ca (Claret, isoform A) in Drosophila melanogaster [Q9VAG5]

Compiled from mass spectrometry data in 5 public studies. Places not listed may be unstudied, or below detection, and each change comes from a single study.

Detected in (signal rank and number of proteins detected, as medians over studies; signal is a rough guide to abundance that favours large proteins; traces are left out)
- S2R+ cells | rank 1300 of 4200 (1 study)
- prepupa | rank 2600 of 6900 (1 study)
- larva | rank 2300 of 5000 (1 study)
- testis | rank 3400 of 5700 (1 study)

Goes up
- dissected guts of adult male Drosophila melanogaster | P. entomophila infection (16 h) vs uninfected | 1.9× (n=5)
- dissected guts of adult female Drosophila melanogaster | P. entomophila infection (16 h) vs uninfected | 3.7× (n=5)

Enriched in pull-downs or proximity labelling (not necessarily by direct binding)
- anti-GFP pull-downs from Drosophila S2 cells vs anti-GFP pull-downs from Drosophila S2 cells expressing GFP | detour:GFP pull-down vs GFP alone | quantified only in detour:GFP (n=3)